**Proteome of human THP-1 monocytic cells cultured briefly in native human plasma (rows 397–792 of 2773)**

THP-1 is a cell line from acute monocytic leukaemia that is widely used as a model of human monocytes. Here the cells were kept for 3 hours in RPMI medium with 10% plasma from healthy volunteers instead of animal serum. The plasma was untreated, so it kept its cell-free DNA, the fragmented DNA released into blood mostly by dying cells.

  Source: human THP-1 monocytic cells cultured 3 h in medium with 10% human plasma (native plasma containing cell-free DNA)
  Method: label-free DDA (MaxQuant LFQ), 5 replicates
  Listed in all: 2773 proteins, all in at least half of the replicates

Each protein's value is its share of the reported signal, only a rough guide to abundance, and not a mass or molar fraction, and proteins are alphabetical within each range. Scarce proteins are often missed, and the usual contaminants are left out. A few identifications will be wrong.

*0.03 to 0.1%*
ABCE1; ACACA; ACADM; ACSL3; ACTL6A; ADAR; ADSS2; AHSA1; AK2; ARCN1; ATP6V1A; BOP1; CA2; CAPG; CAPN1; CBX3; CDC5L; CNDP2; CSDE1; CYB5R3; DDX18; DDX42; DDX46; DEK; DNMT1; DOCK8; DPYSL2; DUT; EEF1B2.
EIF2S2; EIF2S3/EIF2S3B; EIF4A3; EIF5B; ELAVL1; ETF1; F13A1; FH; FLII; GBE1; GCN1; GLB1; GPD2; GTF2I; H1-3; HDAC1; HDLBP; HMGB2; HNRNPA0; HP1BP3; HSD17B10; HSD17B12; IPO7; KIF5B; LMNA; M6PR; MARS1; MAT2A; MDN1.
MICAL1; MNDA; MRTO4; MSH6; MTREX; MYL6; NDUFS1; OGDH; PABPC4; PAK2; PARK7; PCBP1; PPA1; PPP1CC; PPP2R1A; PRDX2; PSMA7/PSMA8; PSMB1; PSMC1; PSMC3; PTCD3; QARS1; RAB11B/RAB11A; RAB14; RAB2A; RAC1/RAC3; RPL10A; RPL12; RPL18A.
RPL23; RPL23A; RPL24; RPL30; RPS11; RPS13; RPS18; RPS26/RPS26P11; RPS5; RTN4; SAFB; SARS1; SEC13; SEPTIN2; SERBP1; SF3A1; SLC1A5; SLC25A3; SLC25A5; SMARCA4; SMARCC1; SMC4; SNRPD1; SPTAN1; SRM; SRP72; SRRT; ST13/ST13P4/ST13P5; STAT3.
STIP1; STT3A; SUPT6H; TARDBP; TFRC; TMED10; TNPO1; TXN; U2AF1; UQCRC1; UQCRC2; VDAC3; WBP11; YARS1; YWHAZ.

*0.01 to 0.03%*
ABCD3; ACAA2; ACAD9; ACADVL; ACAT1; ADSL; ALDH18A1; ALDH1L2; ALDH9A1; ANXA2/ANXA2P2; ANXA4.
AP1B1; AP2B1; AP3B1; APEH; APEX1; API5; ARF4; ARHGAP45; ASNS; ATP13A1; ATP6V1B2.
BAZ1A; BCLAF1; BIN2; BRIX1; BST1; BUB3; CALU; CCAR1; CORO1C; CPNE1; CPSF1.
CPSF6; CSNK2A1/CSNK2A3; CTSC; DARS2; DBN1; DBNL; DDX1; DDX23; DDX39A; DDX6; DIAPH1.
DKC1; DLAT; DLST; DNAJA1; DNAJB11; DNAJC8; DNM2; DPP3; DRG1; DYNC1I2; ECHS1.
EDC4; EEF1D; EIF2A; EIF2S1; EIF3G; EIF3I; EIF3K; EIF3L; EIF5; ESYT2; FARSB.
FBL; FEN1; FUS; G3BP1; G6PD; GAA; GFM1; GFPT1; GIGYF2; GLO1; GNAI3.
GNB2; GSPT1; GSTM3; GTF2F1; GTPBP4; H2BC21/H2BC3/H2BC17/…; HADH; HEXA; HLA-B; HLA-C; HNRNPAB.
HNRNPUL2; HSD17B11; IARS2; IDH1; IGF2BP2; IMMT; IPO4; IQGAP2; ITGB1; KDM1A; KHDRBS1.
KHSRP; KPNA2; KPNA3; LAMP1; LAMP2; LARP1; LBR; LETM1; LRRC47; LSM8; MAGOHB/MAGOH.
MAP1B; MCCC2; ME2; MKI67; MSH2; MT-CO2; MTA1; MTDH; MYBBP1A; MYL12A/MYL12B; MYO18A.
MYO6; NAA15; NAP1L4; NAT10; NCAPD2; NCBP1; NCSTN; NME2/NME2P1; NMT1; NOLC1; NOP2.
NSF; NSUN2; NUCB2; NUDC; NUP133; OLA1; OPA1; P3H1; PAF1; PCK2; PDCD11.
PDCD4; PDS5B; PEBP1; PECAM1; PGM2; PLCG2; PLD3; PLD4; PLIN3; PNN; PNPT1.
POLR2B; PPM1G; PPP2CA/PPP2CB; PRDX5; PRKCD; PRMT5; PRPF40A; PRPF6; PRPS2; PSIP1; PSMA2.
PSMA3; PSMA4; PSMB4; PSMB8; PSMC2; PSMC4; PSMC6; PSMD11; PSMD14; PSMD3; PSMD4.
PSMD7; PTPRC; PUF60; RAB18; RAB6A; RAC2; RANBP2; RBM25; RBMX/RBMXL1; RCC1; RCOR1.
RIF1; RNPEP; RNPS1; RPL13A/RPL13AP3; RPL19; RPL32; RPLP1; RPLP2; RPS12; RPS15; RPS15A.
RPS16; RPS20; RPS4Y1; RTCA; SACM1L; SAE1; SART3; SCAF11; SEC24C; SEC31A; SEPTIN11.
SEPTIN7; SF3A3; SLC25A1; SMAP; SMARCE1; SMC2; SMCHD1; SNRNP40; SNRNP70; SNRPD3; SNW1.
SOD1; SON; SRP68; SRPRA; SRRM1; SRSF11; SRSF5; SSR1; SSR4; STOM; STRAP.
STT3B; SURF4; TAGLN2; TALDO1; TBL1XR1; TBL3; TCOF1; TIMM44; TMEM43; TMX1; TOMM40.
TRIM25; TTLL12; TUBA1A/TUBA3E; TUBA4A; TWF2; U2SURP; UBAP2L; UBR4; UBTF; UGDH; UHRF1.
UMPS; UPF1; USP14; USP7; VAT1; VPS35; VRK1; WDR12; WDR3; XPNPEP1; XPO5.
XRN2.